# Rattus norvegicus Kif3a – Kinesin-like protein

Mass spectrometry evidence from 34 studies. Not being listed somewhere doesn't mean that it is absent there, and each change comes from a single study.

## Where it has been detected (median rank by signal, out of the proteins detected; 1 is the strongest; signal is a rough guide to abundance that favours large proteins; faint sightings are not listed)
spermatids | #470 of 4200 (1 study)
spermatocytes | #560 of 4300 (1 study)
PC12 cells | #950 of 3900 (1 study)
cortical neurons | #920 of 3300 (2 studies, 840 to 1000)
cerebellar white matter | #1300 of 4900 (1 study)
neurointermediate lobe of pituitary | #1700 of 7400 (2 studies, 1600 to 1900)
testis | #1300 of 4400 (2 studies, 1300 to 1400)
nucleus accumbens | #1700 of 5900 (2 studies, 1300 to 2100)
cerebellum molecular layer | #1600 of 5100 (1 study)
trigeminal ganglion | #1700 of 4800 (1 study)
frontal cortex | #1900 of 5800 (2 studies, 1800 to 2000)
hippocampus | #2000 of 5200 (6 studies, 1400 to 3300)
urine | #1200 of 1900 (1 study)
Sertoli cells | #1900 of 4400 (1 study)
medial amygdala | #2000 of 4500 (1 study)
INS-1 cells | #2100 of 5000 (1 study)
cultured neuronal cells | #2400 of 6300 (1 study)
cerebral cortex | #2200 of 3900 (1 study)
medial prefrontal cortex | #2400 of 4500 (1 study)
brain | #2100 of 3300 (3 studies, 1600 to 3100)
INS-1E cells | #3700 of 10000 (1 study)
kidney | #3200 of 7300 (3 studies, 1900 to 4100)
primitive heart tube | #3200 of 7100 (1 study)
heart primordium | #3400 of 7200 (1 study)
NR8383 cells | #3300 of 6000 (1 study)
bone marrow mesenchymal stromal cells | #3700 of 7300 (1 study)
spinal cord | #3600 of 6700 (2 studies, 3600 to 3700)

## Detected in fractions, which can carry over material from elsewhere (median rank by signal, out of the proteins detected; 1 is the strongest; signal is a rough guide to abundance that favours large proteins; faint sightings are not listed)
INS-1E cells, cytoplasm | #1700 of 6800 (1 study)
frontal cortex, synaptosomes | #1800 of 6700 (1 study)

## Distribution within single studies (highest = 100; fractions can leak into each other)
testis 100, kidney 25, lung 19
fractions of INS-1E cells: cytoplasm 100, whole 29, nucleus 8, membranes 5

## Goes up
3 days of differentiation vs undifferentiated myoblasts — membrane-enriched fraction of rat L6 myoblast cell line differentiated into myotubes — 1.4× (n=3)
7-day myotubes vs undifferentiated myoblasts — membrane-enriched fraction of rat L6 myoblast cell line differentiated into myotubes — 1.5× (n=3)
Tbx18 transduction vs GFP transduction — neonatal rat ventricular myocytes in culture — 1.6× (n=5)

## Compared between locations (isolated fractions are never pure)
cytoplasm vs total lysate — Rattus norvegicus INS-1E cells — 2.4× higher (n=3)
membrane fraction vs total lysate — Rattus norvegicus INS-1E cells — 7.6× lower (n=3)
nucleus vs total lysate — Rattus norvegicus INS-1E cells — 4× lower (n=3)
testis vs kidney — Rattus norvegicus — 4.2× higher (n=4)